# Rattus norvegicus GATA zinc finger domain containing 2A (Gatad2a)

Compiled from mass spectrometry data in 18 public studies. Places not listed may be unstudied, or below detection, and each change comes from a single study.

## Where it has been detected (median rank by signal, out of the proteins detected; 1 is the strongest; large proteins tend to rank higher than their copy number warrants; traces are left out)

  heart primordium [#760 of 7200 (1 study)]
  primitive heart tube [#1000 of 7100 (1 study)]
  Sertoli cells [#1100 of 4400 (1 study)]
  thymus [#1100 of 3800 (1 study)]
  spermatids [#1200 of 4200 (1 study)]
  spermatocytes [#1400 of 4300 (1 study)]
  INS-1 cells [#2200 of 5000 (1 study)]
  atrial cardiomyocytes [#2200 of 4400 (1 study)]
  RCS cells [#2100 of 3400 (1 study)]
  INS-1E cells [#3600 of 10000 (1 study)]
  astrocytes [#2200 of 3700 (1 study)]
  NR8383 cells [#2900 of 6000 (1 study)]
  PC12 cells [#2600 of 3900 (1 study)]
  prostate [#2600 of 3900 (1 study)]
  testis [#3300 of 5600 (1 study)]
  heart [#3800 of 6700 (1 study)]
  submandibular gland [#3200 of 4700 (1 study)]
  bone marrow mesenchymal stromal cells [#4100 of 7300 (1 study)]
  cerebellum molecular layer [#3600 of 5100 (1 study)]
  cultured neuronal cells [#4300 of 6300 (1 study)]
  spinal cord [#4900 of 7100 (1 study)]

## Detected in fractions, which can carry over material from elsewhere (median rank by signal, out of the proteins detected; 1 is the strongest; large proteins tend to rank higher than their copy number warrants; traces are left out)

  INS-1E cells, nucleus [#1400 of 9300 (1 study)]
  INS-1E cells, membranes [#2600 of 9300 (1 study)]

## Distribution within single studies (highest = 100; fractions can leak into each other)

  fractions of INS-1E cells: nucleus 100, membranes 29, whole 20, cytoplasm 2

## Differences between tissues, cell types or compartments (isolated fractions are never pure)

  Rattus norvegicus INS-1E cells; cytoplasm vs total lysate: 13x lower (n=3)
  Rattus norvegicus INS-1E cells; nucleus vs total lysate: 4.8x higher (n=3)